== Acyl-CoA thioesterase 13 (acot13), Danio rerio [F6P1Y9] ==

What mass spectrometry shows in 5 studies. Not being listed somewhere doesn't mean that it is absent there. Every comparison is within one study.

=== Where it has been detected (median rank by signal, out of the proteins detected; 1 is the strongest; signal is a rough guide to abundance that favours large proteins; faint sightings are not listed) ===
- ventricle	rank 640 of 5000 (1 study)
- atrium	rank 910 of 5300 (1 study)
- PAC2 cells	rank 1900 of 6400 (1 study)
- sperm	rank 1700 of 4700 (1 study)
- larva	rank 2100 of 6000 (1 study)
- larval trunk	rank 2900 of 5700 (1 study)